Title: NEUROD4 Neurogenic differentiation factor 4 in Homo sapiens

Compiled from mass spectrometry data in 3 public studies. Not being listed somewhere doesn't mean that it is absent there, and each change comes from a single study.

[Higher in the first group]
  day 2 vs day 0 of neuronal differentiation, in H9 human embryonic stem cells differentiating into induced neurons by NGN2 induction: 1.7-fold (n=2)
  day 4 vs day 0 of neuronal differentiation, in H9 human embryonic stem cells differentiating into induced neurons by NGN2 induction: 6.7-fold (n=2)
  day 6 vs day 0 of neuronal differentiation, in H9 human embryonic stem cells differentiating into induced neurons by NGN2 induction: 9.3-fold (n=2)
  day 8 vs day 0 of neuronal differentiation, in H9 human embryonic stem cells differentiating into induced neurons by NGN2 induction: 9-fold (n=2); this study has 2 more such comparisons
  day 3 of neuronal differentiation vs undifferentiated iPSCs, in human KOLF2.1J iPSCs differentiated into neurons in culture: quantified only in day 3 (n=5)

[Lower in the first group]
  day 5 vs day 3 of doxycycline-induced NGN3 differentiation, in human NGN3-inducible iPSC-derived neurons (NGN3m line) differentiated in culture: quantified only in Day 3 (n=3)